RNA helicase (EIF4A1) in Canis lupus

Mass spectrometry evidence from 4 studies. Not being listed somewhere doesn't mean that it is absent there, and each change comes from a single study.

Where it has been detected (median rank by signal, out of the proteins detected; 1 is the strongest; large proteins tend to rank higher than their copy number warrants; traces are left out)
* endothelial colony-forming cells — #150 of 7200 (1 study)
* SI-6 cells (Canis lupus familiaris with Influenza A virus) — #120 of 1300 (1 study)
* MDCK cells (Canis lupus familiaris with Influenza A virus) — #130 of 1300 (1 study)

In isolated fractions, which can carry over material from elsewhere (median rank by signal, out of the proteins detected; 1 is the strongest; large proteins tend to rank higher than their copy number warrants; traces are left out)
* dog uterine stromal cells, extracellular vesicles — #150 of 2200 (1 study)
* adipose-derived mesenchymal stem cells, culture medium — #220 of 770 (1 study)